**DAPB1 – 4-hydroxy-tetrahydrodipicolinate reductase 1, chloroplastic, Arabidopsis thaliana**

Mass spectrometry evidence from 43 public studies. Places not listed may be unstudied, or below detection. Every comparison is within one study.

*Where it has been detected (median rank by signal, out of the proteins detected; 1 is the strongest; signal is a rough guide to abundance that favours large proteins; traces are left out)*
- shoot [no. 1200 of 4100 (6 studies, 380 to 1600)]
- seedling [no. 1200 of 3900 (16 studies, middle half 860 to 1600)]
- cultured cells [no. 1300 of 3500 (3 studies, 660 to 2400)]
- leaf [no. 1200 of 3000 (7 studies, 780 to 1900)]
- leaf epidermis [no. 1400 of 3700 (1 study)]
- seedling (Arabidopsis thaliana with Actinacidiphila bryophytorum) [no. 1200 of 2400 (1 study)]
- root [no. 2100 of 7100 (4 studies, 1500 to 2600)]
- seedling (Arabidopsis thaliana with Actinacidiphila cocklensis) [no. 1200 of 2400 (1 study)]
- whole plant [no. 1800 of 4600 (5 studies, 960 to 2200)]
- leaf epidermis (Arabidopsis thaliana with Fusarium graminearum) [no. 1600 of 3600 (1 study)]
- seed [no. 2400 of 7800 (1 study)]
- rosette [no. 1900 of 3800 (3 studies, 950 to 1900)]
- cell suspension culture [no. 3000 of 4800 (1 study)]

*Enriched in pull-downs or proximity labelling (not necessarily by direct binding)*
- GFP-FREE1 pull-down vs GFP alone, in anti-GFP pull-downs from Arabidopsis thaliana seedlings: quantified only in GFP-FREE1 (n=3)